Mesocricetus auratus LOC101835890 (Nodal modulator 1)

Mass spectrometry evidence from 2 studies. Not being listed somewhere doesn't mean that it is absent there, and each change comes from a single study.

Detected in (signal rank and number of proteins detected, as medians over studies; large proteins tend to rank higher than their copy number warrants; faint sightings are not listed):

BHK-21 cells — no. 130 of 7000 (1 study)
inferior colliculus — no. 1500 of 5000 (1 study)

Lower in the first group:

4 °C cold exposure vs 37 °C — hamster BHK-21 fibroblast cells — 1.4× (n=4)